**Macaca mulatta RGS7 – Regulator of G protein signaling 7**

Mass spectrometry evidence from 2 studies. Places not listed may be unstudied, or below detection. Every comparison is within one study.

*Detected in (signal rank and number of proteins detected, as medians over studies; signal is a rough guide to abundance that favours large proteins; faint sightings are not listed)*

* entorhinal cortex	no. 710 of 1300 (1 study)
* dorsolateral prefrontal cortex	no. 680 of 1100 (1 study)
* hippocampus	no. 1600 of 5800 (1 study)
* primary visual cortex	no. 760 of 1200 (1 study)